**Sus scrofa SEC16A – Protein transport protein sec16 [A0A286ZJC7]**

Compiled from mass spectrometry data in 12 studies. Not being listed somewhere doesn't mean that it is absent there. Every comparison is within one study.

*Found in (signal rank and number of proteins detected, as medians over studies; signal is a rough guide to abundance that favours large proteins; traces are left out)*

• endometrium: rank 830 of 5100 (1 study)
• pancreas: rank 1000 of 6500 (2 studies, 610 to 1400)
• anterior pituitary cells: rank 1400 of 6400 (1 study)
• longissimus dorsi muscle: rank 1300 of 5100 (1 study)
• liver: rank 1700 of 5600 (1 study)
• pancreatic ductal organoids: rank 2200 of 8300 (1 study)
• cecum: rank 1900 of 3500 (1 study)
• jejunum: rank 2000 of 3500 (1 study)
• kidney: rank 2200 of 3300 (1 study)
• cerebral cortex: rank 2700 of 4600 (1 study)
• lung: rank 3400 of 6100 (1 study)
• lung: rank 3000 of 4600 (1 study)
• caudate nucleus: rank 3200 of 5100 (1 study)